# MMI9.18 (Plant invertase/pectin methylesterase inhibitor superfamily protein), Arabidopsis thaliana [Q9LVA4]

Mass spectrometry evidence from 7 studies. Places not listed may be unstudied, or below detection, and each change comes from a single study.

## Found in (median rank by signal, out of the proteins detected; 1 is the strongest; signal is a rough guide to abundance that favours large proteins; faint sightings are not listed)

seed	rank 4800 of 7800 (1 study)

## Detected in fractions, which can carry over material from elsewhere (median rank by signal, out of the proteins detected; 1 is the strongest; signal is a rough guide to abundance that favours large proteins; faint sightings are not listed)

leaf, plasmodesmata	rank 44 of 150 (1 study)
leaf nuclei, nuclear extract	rank 210 of 1600 (1 study)
leaf apoplast, apoplastic fluid (Arabidopsis thaliana with Albugo candida)	rank 470 of 2000 (1 study)
leaf apoplast, apoplastic fluid	rank 470 of 1800 (1 study)

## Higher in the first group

imbibed (48 h) vs after-ripened seeds, monosomal fraction — seeds of Arabidopsis thaliana accession Col-0 — 9.1× (n=3)
imbibed (48 h) vs freshly harvested seeds, polysomal fraction — seeds of Arabidopsis thaliana accession Col-0 — 37× (n=3)

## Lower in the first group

Cvi-0 vs Col-0, imbibed seeds, monosomal fraction — seeds of Arabidopsis thaliana accession Cvi-0 vs seeds of Arabidopsis thaliana accession Col-0 — 5× (n=3)
Cvi-0 vs Col-0, imbibed seeds, polysomal fraction — seeds of Arabidopsis thaliana accession Cvi-0 vs seeds of Arabidopsis thaliana accession Col-0 — 3.5× (n=3)
var1-1 mutant vs wild type, under cold stress at 12 °C — whole Arabidopsis thaliana plants — 1.6× (n=3)

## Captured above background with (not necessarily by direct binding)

CASP1-TurboID vs cytosolic TurboID — streptavidin pull-downs from roots of Arabidopsis thaliana seedlings fed biotin — quantified only in CASP1-TurboID (n=3)